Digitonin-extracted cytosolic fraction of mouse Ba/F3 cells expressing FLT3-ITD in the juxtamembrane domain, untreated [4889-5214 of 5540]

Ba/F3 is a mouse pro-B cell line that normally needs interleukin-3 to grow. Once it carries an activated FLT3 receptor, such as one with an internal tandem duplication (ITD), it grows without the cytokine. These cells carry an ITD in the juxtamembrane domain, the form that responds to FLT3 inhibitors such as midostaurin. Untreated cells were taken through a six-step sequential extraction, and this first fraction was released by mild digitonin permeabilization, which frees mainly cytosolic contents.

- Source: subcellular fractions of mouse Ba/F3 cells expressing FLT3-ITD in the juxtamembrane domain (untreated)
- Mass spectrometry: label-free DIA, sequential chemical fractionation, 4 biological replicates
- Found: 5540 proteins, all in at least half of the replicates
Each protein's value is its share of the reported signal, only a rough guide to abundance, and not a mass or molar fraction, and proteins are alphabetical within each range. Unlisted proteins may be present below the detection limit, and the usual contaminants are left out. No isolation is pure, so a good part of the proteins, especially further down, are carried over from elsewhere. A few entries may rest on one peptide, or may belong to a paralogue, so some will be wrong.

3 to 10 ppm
1110059G10Rik; 1700017B05Rik; 3110009E18Rik; Alanine--tRNA ligase, mitochondrial (Aars2): known location: mitochondrion; ABC-type organic anion transporter ABCA8A (Abca8a): known location: cell membrane and basolateral cell membrane; 1-aminocyclopropane-1-carboxylate synthase-like protein 1 (Accs); Adrenocortical dysplasia protein (Acd): known location: nucleus and chromosome; Fatty acid CoA ligase Acsl3 (Acsl3): known location: mitochondrion and peroxisome; Actin-related protein 6 (Actr6): known location: cytoplasm and cytoskeleton; Activity-dependent neuroprotector homeobox protein (Adnp): known location: nucleus and chromosome; Manganese-dependent ADP-ribose/CDP-alcohol diphosphatase (Adprm); AF4/FMR2 family member 3 (Aff3): known location: nucleus; Afamin (Afm): known location: secreted; Angiogenic factor with G patch and FHA domains 1 (Aggf1): known location: cytoplasm and secreted; Axin interactor, dorsalization-associated protein (Aida); Akirin-2 (Akirin2): known location: nucleus and cytoplasm; Aldehyde dehydrogenase family 3 member A2 (Aldh3a2): known location: membrane and microsome membrane; Delta-1-pyrroline-5-carboxylate dehydrogenase, mitochondrial (Aldh4a1): known location: mitochondrion; Anaphase-promoting complex subunit 10 (Anapc10); AP-1 complex subunit sigma-2 (Ap1s2): known location: Golgi and cytoplasmic vesicle membrane; AP-4 complex subunit sigma-1 (Ap4s1): known location: Golgi; ADP-ribosylation factor 2 (Arf2): known location: Golgi; Rho GTPase-activating protein 11A (Arhgap11a): known location: nucleus; Rho guanine nucleotide exchange factor 18 (Arhgef18): known location: cytoplasm and cytoskeleton; Asparagine synthetase domain-containing protein 1 (Asnsd1); Abnormal spindle-like microcephaly-associated protein homolog (Aspm): known location: cytoplasm and cytoskeleton; Protein Atg16l2 (Atg16l2): known location: cytoplasm and cytosol; Autophagy-related protein 9A (Atg9a): known location: preautophagosomal structure membrane and cytoplasmic vesicle; Endoplasmic reticulum transmembrane helix translocase (Atp13a1): known location: endoplasmic reticulum; Probable phospholipid-transporting ATPase IIB (Atp9b): known location: Golgi.
Ataxin-1-like (Atxn1l): known location: nucleus and cell projection; Axin-1 (Axin1): known location: cytoplasm and nucleus; 5-azacytidine-induced protein 2 (Azi2): known location: cytoplasm; Beta-1,4 N-acetylgalactosaminyltransferase 1 (B4galnt1): known location: Golgi; N-acetyl-beta-glucosaminyl-glycoprotein 4-beta-N-acetylgalactosaminyltransferase 1 (B4galnt4): known location: Golgi; Bromodomain adjacent to zinc finger domain protein 1A (Baz1a): known location: nucleus; HMG box transcription factor BBX (Bbx): known location: nucleus; BC037034; Branched-chain-amino-acid aminotransferase, mitochondrial (Bcat2): known location: mitochondrion; Bcl-2-like protein 1 (Bcl2l1): known location: mitochondrion and nucleus; Beclin-1 (Becn1): known location: cytoplasm and Golgi; BET1 homolog (Bet1): known location: endoplasmic reticulum and Golgi; Class E basic helix-loop-helix protein 40 (Bhlhe40): known location: cytoplasm and nucleus; Bromodomain-containing protein 9 (Brd9): known location: nucleus; Calpain-7 (Capn7): known location: nucleus; Cytosolic arginine sensor for mTORC1 subunit 2 (Castor2): known location: cytoplasm and cytosol; Coiled-coil domain-containing protein 86 (Ccdc86): known location: nucleus and chromosome; Ccdc92b; G1/S-specific cyclin-D2 (Ccnd2): known location: nucleus and cytoplasm; Cyclin-L2 (Ccnl2): known location: nucleus and nucleoplasm; Centriolar coiled-coil protein of 110 kDa (Ccp110): known location: cytoplasm and cytoskeleton; Cell division cycle 7-related protein kinase (Cdc7): known location: nucleus; Cyclin-dependent kinase 8 (Cdk8): known location: nucleus; CDKN2AIP N-terminal-like protein (Cdkn2aipnl); Cyclin-dependent kinase inhibitor 3 (Cdkn3): known location: cytoplasm and perinuclear region; Centrosomal protein of 164 kDa (Cep164): known location: cytoplasm and cytoskeleton; Chitinase domain-containing protein 1 (Chid1): known location: secreted and lysosome; Charged multivesicular body protein 1B1 (Chmp1b1): known location: cytoplasm and cytosol; Cyclin-dependent kinase 2-interacting protein (Cinp): known location: nucleus; Claudin domain-containing protein 1 (Cldnd1): known location: cell junction and tight junction.
Centriolin (Cntrl): known location: cytoplasm and cytoskeleton; Cytochrome c oxidase assembly factor 7 (Coa7): known location: mitochondrion; Cartilage oligomeric matrix protein (Comp): known location: secreted and extracellular space; Ubiquinone biosynthesis O-methyltransferase, mitochondrial (Coq3): known location: mitochondrion; 2-methoxy-6-polyprenyl-1,4-benzoquinol methylase, mitochondrial (Coq5): known location: mitochondrion; Cytoplasmic polyadenylation element-binding protein 4 (Cpeb4): known location: cytoplasm and cell projection; Beta/gamma crystallin domain-containing protein 3 (Crybg3); Cytohesin-1 (Cyth1): known location: cell membrane and cytoplasm; Dystroglycan 1 (Dag1): known location: secreted and extracellular space; mRNA-decapping enzyme 1B (Dcp1b): known location: cytoplasm and nucleus; Deoxycytidylate deaminase (Dctd); Dynactin subunit 5 (Dctn5): known location: cytoplasm and cytoskeleton; Ddx19b; Probable ATP-dependent RNA helicase DDX52 (Ddx52): known location: nucleus and nucleolus; Differentially expressed in FDCP 8 (Def8); Dehydrogenase/reductase SDR family member 4 (Dhrs4): known location: peroxisome; Polyprenol dehydrogenase (Dhrsx): known location: lipid droplet and secreted; ATP-dependent RNA helicase DHX8 (Dhx8): known location: nucleus; DIS3-like exonuclease 1 (Dis3l): known location: cytoplasm; DnaJ homolog subfamily B member 9 (Dnajb9): known location: endoplasmic reticulum; DnaJ homolog subfamily C member 5 (Dnajc5): known location: cytoplasm and cytosol; Protein downstream neighbor of Son (Donson): known location: nucleus; Probable E3 ubiquitin-protein ligase DTX3 (Dtx3): known location: cytoplasm; Dual specificity protein phosphatase 6 (Dusp6): known location: cytoplasm; E3 ubiquitin-protein ligase DZIP3 (Dzip3): known location: cytoplasm; Elmsan1; Endonuclease V (Endov): known location: cytoplasm and nucleus; Enkurin domain-containing protein 1 (Enkd1): known location: cytoplasm and cytoskeleton; Ectonucleotide pyrophosphatase/phosphodiesterase family member 5 (Enpp5): known location: secreted and membrane; Ectopic P granules protein 5 homolog (Epg5): known location: cytoplasm and perinuclear region.
DNA excision repair protein ERCC-8 (Ercc8): known location: nucleus and chromosome; F8a; Acyl-CoA (8-3)-desaturase (Fads1): known location: endoplasmic reticulum and mitochondrion; FAS-associated factor 2 (Faf2): known location: cytoplasm and lipid droplet; Constitutive coactivator of peroxisome proliferator-activated receptor gamma (Fam120b): known location: nucleus; Protein FAM53B (Fam53b): known location: nucleus; Protein FAM83D (Fam83d): known location: cytoplasm and cytoskeleton; E3 ubiquitin-protein ligase FANCL (Fancl): known location: cytoplasm and nucleus; F-box only protein 33 (Fbxo33); Fbxw9; FYVE, RhoGEF and PH domain-containing protein 2 (Fgd2): known location: cytoplasm and nucleus; FGFR1 oncogene partner 2 homolog (Fgfr1op2): known location: cytoplasm; FK506-binding protein-like (Fkbpl); FYVE and coiled-coil domain-containing protein 1 (Fyco1): known location: cytoplasmic vesicle and autophagosome; Fizzy-related protein homolog (Fzr1); Gamma-aminobutyric acid receptor-associated protein-like 1 (Gabarapl1): known location: cytoplasmic vesicle and autophagosome; Guanidinoacetate N-methyltransferase (Gamt): known location: cell projection and microvillus; GTP cyclohydrolase 1 (Gch1): known location: cytoplasm and nucleus; Glucocorticoid modulatory element-binding protein 1 (Gmeb1): known location: nucleus and cytoplasm; Golgin subfamily A member 1 (Golga1): known location: Golgi and cytoplasmic vesicle; G patch domain-containing protein 1 (Gpatch1); G patch domain-containing protein 2 (Gpatch2): known location: nucleus and nucleolus; Vasculin-like protein 1 (Gpbp1l1): known location: nucleus; GSK3B-interacting protein (Gskip): known location: cytoplasm and nucleus; Hematopoietically-expressed homeobox protein Hhex (Hhex): known location: nucleus and nuclear body; HIG1 domain family member 1A, mitochondrial (Higd1a): known location: mitochondrion; High mobility group protein HMG-I/HMG-Y (Hmga1): known location: nucleus and chromosome; GTPase HRas (Hras): known location: cell membrane and Golgi; Estradiol 17-beta-dehydrogenase 11 (Hsd17b11): known location: endoplasmic reticulum and lipid droplet; Hydrocephalus-inducing protein (Hydin): known location: cell projection and cilium.
Intraflagellar transport protein 57 homolog (Ift57): known location: cell projection and cilium; Zinc finger protein Helios (Ikzf2): known location: nucleus; Zinc finger protein Pegasus (Ikzf5): known location: nucleus; Mitochondrial inner membrane protease subunit 1 (Immp1l): known location: mitochondrion; Phosphatidylinositol 3,4,5-trisphosphate 5-phosphatase 2 (Inppl1): known location: cytoplasm and cytosol; Interferon-stimulated gene 20 kDa protein (Isg20): known location: nucleus and nucleolus; Itpkb; Kelch repeat and BTB domain-containing protein 8 (Kbtbd8): known location: cytoplasm and cytoskeleton; BTB/POZ domain-containing protein KCTD1 (Kctd1): known location: nucleus; Lysine-specific demethylase 5A (Kdm5a): known location: nucleus and nucleolus; Kinesin-like protein KIF21B (Kif21b): known location: cytoplasm and cytoskeleton; Kinesin-like protein KIF7 (Kif7): known location: cell projection and cilium; Kelch domain-containing protein 2 (Klhdc2): known location: nucleus; Lchn; Low density lipoprotein receptor adapter protein 1 (Ldlrap1): known location: cytoplasm; Lon protease homolog 2, peroxisomal (Lonp2): known location: peroxisome; Prolow-density lipoprotein receptor-related protein 1 (Lrp1): known location: cell membrane and membrane; Low-density lipoprotein receptor-related protein 10 (Lrp10): known location: membrane and coated pit; Leucine-rich repeat-containing protein 42 (Lrrc42); Leucine-rich repeat and coiled-coil domain-containing protein 1 (Lrrcc1): known location: cytoplasm and cytoskeleton; Leucine zipper protein 2 (Luzp2): known location: secreted; LYR motif-containing protein 4 (Lyrm4): known location: mitochondrion and nucleus; Leucine-zipper-like transcriptional regulator 1 (Lztr1): known location: endomembrane system and recycling endosome; Repressor of RNA polymerase III transcription MAF1 homolog (Maf1): known location: nucleus and cytoplasm; Mitogen-activated protein kinase kinase kinase 5 (Map3k5): known location: cytoplasm and endoplasmic reticulum; Mitogen-activated protein kinase 11 (Mapk11): known location: cytoplasm and nucleus; Mar-07; Muscleblind-like protein 2 (Mbnl2): known location: nucleus and cytoplasm; DNA helicase MCM8 (Mcm8): known location: nucleus and chromosome; Mediator of RNA polymerase II transcription subunit 12 (Med12): known location: nucleus.
Mediator of RNA polymerase II transcription subunit 19 (Med19): known location: nucleus; Mediator of RNA polymerase II transcription subunit 20 (Med20): known location: nucleus; Mediator of RNA polymerase II transcription subunit 21 (Med21): known location: nucleus; Mediator of RNA polymerase II transcription subunit 22 (Med22): known location: nucleus; rRNA N(6)-adenosine-methyltransferase METTL5 (Mettl5): known location: nucleus and presynapse; Ubiquitin carboxyl-terminal hydrolase MINDY-1 (Mindy1); Mis18-binding protein 1 (Mis18bp1): known location: nucleus and chromosome; MLX-interacting protein (Mlxip): known location: cytoplasm and nucleus; MOB kinase activator 2 (Mob2): known location: nucleus and cytoplasm; Vacuolar fusion protein MON1 homolog A (Mon1a); Myosin phosphatase Rho-interacting protein (Mprip): known location: cytoplasm and cytoskeleton; Large ribosomal subunit protein uL13m (Mrpl13): known location: mitochondrion; Large ribosomal subunit protein bL27m (Mrpl27): known location: mitochondrion; Large ribosomal subunit protein mL50 (Mrpl50): known location: mitochondrion; Small ribosomal subunit protein mS27 (Mrps27): known location: cytoplasm and mitochondrion; Mrps36; Mdm2-binding protein (Mtbp); Methylenetetrahydrofolate reductase (NADPH) (Mthfr); Protein MTSS 1 (Mtss1): known location: cytoplasm and cytoskeleton; Adenine DNA glycosylase (Mutyh): known location: nucleus and mitochondrion; Myc target protein 1 (Myct1): known location: nucleus; SOSS complex subunit B1 (Nabp2): known location: nucleus; Neuron navigator 1 (Nav1): known location: cytoplasm and cytoskeleton; Nck-associated protein 5-like (Nckap5l): known location: cytoplasm and cytoskeleton; NADH dehydrogenase [ubiquinone] flavoprotein 3, mitochondrial (Ndufv3): known location: mitochondrion; Endonuclease 8-like 3 (Neil3): known location: nucleus and chromosome; Ninein (Nin): known location: cytoplasm and cytoskeleton; NK-tumor recognition protein (Nktr): known location: cell membrane; Nucleolar protein 8 (Nol8): known location: nucleus and nucleolus; Nuclear receptor subfamily 1 group I member 3 (Nr1i3): known location: nucleus and cytoplasm.
Nuclear receptor-interacting protein 1 (Nrip1): known location: nucleus; Non-structural maintenance of chromosomes element 3 homolog (Nsmce3): known location: cytoplasm and nucleus; NACHT domain- and WD repeat-containing protein 1 (Nwd1): known location: cytoplasm and cytosol; Olfr293; Origin recognition complex subunit 3 (Orc3): known location: nucleus and chromosome; Serine/threonine-protein kinase PAK 4 (Pak4): known location: cytoplasm; Protein polybromo-1 (Pbrm1): known location: nucleus; Poly(rC)-binding protein 4 (Pcbp4): known location: cytoplasm; Propionyl-CoA carboxylase beta chain, mitochondrial (Pccb): known location: mitochondrion; E3 ubiquitin-protein ligase pellino homolog 1 (Peli1): known location: chromosome; Period circadian protein homolog 2 (Per2): known location: nucleus and cytoplasm; Peroxisome biogenesis factor 10 (Pex10): known location: peroxisome; Polyhomeotic-like protein 2 (Phc2): known location: nucleus; Phldb3; PH domain leucine-rich repeat-containing protein phosphatase 1 (Phlpp1): known location: cytoplasm and membrane; Phosphatidylinositol 3-kinase C2 domain-containing subunit gamma (Pik3c2g): known location: membrane; Phosphatidylinositol 4-phosphate 5-kinase type-1 alpha (Pip5k1a): known location: cell membrane and cytoplasm; Inactive phospholipase C-like protein 2 (Plcl2): known location: cytoplasm; Pleckstrin homology domain-containing family A member 8 (Plekha8): known location: Golgi and membrane; Pleckstrin homology domain-containing family G member 5 (Plekhg5): known location: cytoplasm and perinuclear region; DNA polymerase lambda (Poll): known location: nucleus; DNA-directed DNA/RNA polymerase mu (Polm): known location: nucleus; Serine/threonine-protein phosphatase with EF-hands 2 (Ppef2); Inositol hexakisphosphate and diphosphoinositol-pentakisphosphate kinase 1 (Ppip5k1): known location: cytoplasm and cytosol; Apoptosis-stimulating of p53 protein 1 (Ppp1r13b): known location: cytoplasm and nucleus; Serine/threonine-protein phosphatase 2A regulatory subunit B'' subunit gamma (Ppp2r3c): known location: nucleus and cytoplasm; Phosphatidylserine synthase 1 (Ptdss1): known location: endoplasmic reticulum; Phosphatidylglycerophosphatase and protein-tyrosine phosphatase 1 (Ptpmt1): known location: mitochondrion; Receptor-type tyrosine-protein phosphatase zeta (Ptprz1): known location: cell membrane and secreted; Pyridine nucleotide-disulfide oxidoreductase domain-containing protein 2 (Pyroxd2): known location: mitochondrion.
R3H and coiled-coil domain-containing protein 1 (R3hcc1); Ras-related protein Rab-27B (Rab27b): known location: membrane and late endosome; Rab-3A-interacting protein (Rab3ip): known location: cytoplasm and nucleus; Ras-related protein Rab-9A (Rab9a): known location: cell membrane and endoplasmic reticulum; Ran-binding protein 17 (Ranbp17): known location: cytoplasm and nucleus; RB1-inducible coiled-coil protein 1 (Rb1cc1): known location: nucleus and cytoplasm; Retinoblastoma-like protein 2 (Rbl2): known location: nucleus; RNA-binding protein 12B-B (Rbm12b2); RNA-binding protein 43 (Rbm43); Roquin-2 (Rc3h2): known location: cytoplasm and p-body; Regulator of cell cycle RGCC (Rgcc): known location: cytoplasm and nucleus; Ral guanine nucleotide dissociation stimulator-like 2 (Rgl2); Regulator of G-protein signaling 12 (Rgs12): known location: nucleus and cytoplasm; Rho-related GTP-binding protein RhoF (Rhof): known location: cell membrane and cytoplasm; E3 ubiquitin-protein ligase RNF34 (Rnf34): known location: cell membrane and endomembrane system; Protein rogdi homolog (Rogdi): known location: nucleus and presynapse; Protein XRP2 (Rp2): known location: cell membrane and cell projection; Putative RNA polymerase II subunit B1 CTD phosphatase Rpap2 (Rpap2): known location: cytoplasm and nucleus; X-linked retinitis pigmentosa GTPase regulator (Rpgr): known location: Golgi and cytoplasm; Large ribosomal subunit protein uL13 (Rpl13a): known location: cytoplasm; RNA polymerase I-specific transcription initiation factor RRN3 (Rrn3): known location: nucleus and nucleolus; Regulator of telomere elongation helicase 1 (Rtel1): known location: nucleus; S100P-binding protein (S100pbp): known location: nucleus; Sterile alpha motif domain-containing protein 9-like (Samd9l): known location: early endosome and mitochondrion; Protein salvador homolog 1 (Sav1): known location: nucleus and cytoplasm; Scaper; Stromal cell-derived factor 2 (Sdf2): known location: secreted; Selenocysteine insertion sequence-binding protein 2 (Secisbp2): known location: cytoplasm and nucleus; Protein adenylyltransferase SelO, mitochondrial (Selenoo): known location: mitochondrion; Serine hydrolase-like protein (Serhl): known location: cytoplasm and perinuclear region.
SH3 domain-binding protein 2 (Sh3bp2); Single Ig IL-1-related receptor (Sigirr): known location: membrane; Paired amphipathic helix protein Sin3b (Sin3b): known location: nucleus; Apoptosis regulatory protein Siva (Siva1): known location: cytoplasm and nucleus; Sulfate transporter (Slc26a2): known location: cell membrane and apical cell membrane; Zinc transporter ZIP6 (Slc39a6): known location: cell membrane and cell projection; Large neutral amino acids transporter small subunit 4 (Slc43a2): known location: cell membrane and basolateral cell membrane; Electrogenic sodium bicarbonate cotransporter 1 (Slc4a4): known location: basolateral cell membrane and cell membrane; Y+L amino acid transporter 2 (Slc7a6): known location: cell membrane; Sodium/hydrogen exchanger 1 (Slc9a1): known location: cell membrane and basolateral cell membrane; Mothers against decapentaplegic homolog 3 (Smad3): known location: cytoplasm and nucleus; Structural maintenance of chromosomes protein 1B (Smc1b): known location: nucleus and chromosome; Sortilin (Sort1): known location: Golgi and endosome membrane; Protein spire homolog 1 (Spire1): known location: cytoplasm and cytoskeleton; Sphingosine-1-phosphate transporter SPNS2 (Spns2): known location: cell membrane and endosome membrane; Signal peptide peptidase-like 2A (Sppl2a): known location: late endosome membrane and lysosome; Sptbn2; Signal recognition particle receptor subunit alpha (Srpra): known location: endoplasmic reticulum; Serine/arginine-rich splicing factor 10 (Srsf10): known location: nucleus; Serine/arginine-rich splicing factor 4 (Srsf4): known location: nucleus; Protein SSXT (Ss18): known location: nucleus; CMP-N-acetylneuraminate-beta-galactosamide-alpha-2,3-sialyltransferase 1 (St3gal1): known location: Golgi and secreted; Cohesin subunit SA-1 (Stag1): known location: nucleus and chromosome; Metalloreductase STEAP3 (Steap3): known location: endosome membrane; Stefin-3 (Stfa3): known location: cytoplasm; Syntaxin-11 (Stx11): known location: membrane and Golgi; Serine/threonine/tyrosine-interacting protein (Styx): known location: nucleus and cytoplasm; Supt16; Synaptonemal complex central element protein 2 (Syce2): known location: nucleus and chromosome; Threonine--tRNA ligase, mitochondrial (Tars2): known location: mitochondrion.
TBC1 domain family member 2A (Tbc1d2): known location: cytoplasm and cytoplasmic vesicle; Tubulin epsilon and delta complex protein 1 (Tedc1): known location: cell projection and cilium; Tektin-5 (Tekt5): known location: cytoplasm and cytoskeleton; AP-4 complex accessory subunit Tepsin (Tepsin): known location: Golgi and cytoplasmic vesicle; Mitochondrial import inner membrane translocase subunit Tim8 B (Timm8b): known location: mitochondrion; TIMELESS-interacting protein (Tipin): known location: cytoplasm and nucleus; Toll/interleukin-1 receptor domain-containing adapter protein (Tirap): known location: cytoplasm and cell membrane; Transmembrane 4 L6 family member 4 (Tm4sf4): known location: membrane; Transmembrane 7 superfamily member 3 (Tm7sf3): known location: cell membrane; Calcium load-activated calcium channel (Tmco1): known location: endoplasmic reticulum and Golgi; Transmembrane emp24 domain-containing protein 4 (Tmed4): known location: endoplasmic reticulum; Tropomodulin-2 (Tmod2): known location: cytoplasm and cytoskeleton; Thymosin beta-4 (Tmsb4x): known location: cytoplasm and cytoskeleton; Tumor necrosis factor alpha-induced protein 3 (Tnfaip3): known location: cytoplasm and nucleus; Tumor necrosis factor receptor superfamily member 26 (Tnfrsf26): known location: membrane; TNFAIP3-interacting protein 2 (Tnip2): known location: cytoplasm; Poly [ADP-ribose] polymerase tankyrase-1 (Tnks): known location: cytoplasm and Golgi; Tropomyosin beta chain (Tpm2): known location: cytoplasm and cytoskeleton; TRAF3-interacting protein 1 (Traf3ip1): known location: cytoplasm and cytoskeleton; E3 ubiquitin-protein ligase TRIM11 (Trim11): known location: cytoplasm and nucleus; E3 ubiquitin-protein ligase TRIM68 (Trim68): known location: cytoplasm and perinuclear region; Telomerase RNA component interacting RNase (Trir); tRNA:m(4)X modification enzyme TRM13 homolog (Trmt13); tRNA-splicing endonuclease subunit Sen2 (Tsen2): known location: nucleus and nucleolus; Tetraspanin-14 (Tspan14): known location: cell membrane; Tetraspanin-4 (Tspan4): known location: membrane; Testis-specific Y-encoded-like protein 1 (Tspyl1): known location: nucleus and nucleolus; 18S rRNA aminocarboxypropyltransferase (Tsr3): known location: cytoplasm; E3 ubiquitin-protein ligase TTC3 (Ttc3): known location: nucleus and cytoplasm; Gamma-taxilin (Txlng): known location: nucleus and cytoplasm.
Thioredoxin, mitochondrial (Txn2): known location: mitochondrion; Splicing factor U2AF 26 kDa subunit (U2af1l4): known location: nucleus and cytoplasm; Ubiquitin-conjugating enzyme E2 D2 (Ube2d2); Ubinuclein-1 (Ubn1): known location: nucleus and nucleoplasm; E3 ubiquitin-protein ligase UBR3 (Ubr3): known location: membrane; E3 ubiquitin-protein ligase UHRF1 (Uhrf1): known location: nucleus; Ubiquitin carboxyl-terminal hydrolase 37 (Usp37): known location: nucleus and chromosome; U3 small nucleolar RNA-associated protein 6 homolog (Utp6): known location: nucleus and nucleolus; WASH complex subunit 1 (Washc1): known location: early endosome membrane and recycling endosome membrane; WD repeat-containing protein 13 (Wdr13): known location: nucleus; WD repeat-containing protein 47 (Wdr47): known location: cytoplasm and cytoskeleton; WD repeat-containing protein 76 (Wdr76); Zinc finger CCCH domain-containing protein 10 (Zc3h10): known location: nucleus; Zinc finger CCCH domain-containing protein 13 (Zc3h13): known location: nucleus and nucleoplasm; Zinc finger CCCH domain-containing protein 3 (Zc3h3): known location: nucleus; Zinc finger CCHC-type and RNA-binding motif-containing protein 1 (Zcrb1): known location: nucleus and nucleoplasm; C2H2-type domain-containing protein (Zfp280b); mRNA decay activator protein ZFP36L1 (Zfp36l1): known location: nucleus and cytoplasm; Zfp933; Zinc finger FYVE domain-containing protein 16 (Zfyve16): known location: cytoplasm and early endosome membrane; Zinc finger matrin-type protein 3 (Zmat3): known location: nucleus and nucleolus; Zinc finger MYM-type protein 3 (Zmym3): known location: nucleus; Zinc finger protein 318 (Znf318): known location: nucleus; Zinc finger protein 568 (Znf568): known location: nucleus; Zinc finger and SCAN domain-containing protein 26 (Zscan26): known location: nucleus; Zinc finger SWIM domain-containing protein 7 (Zswim7): known location: nucleus.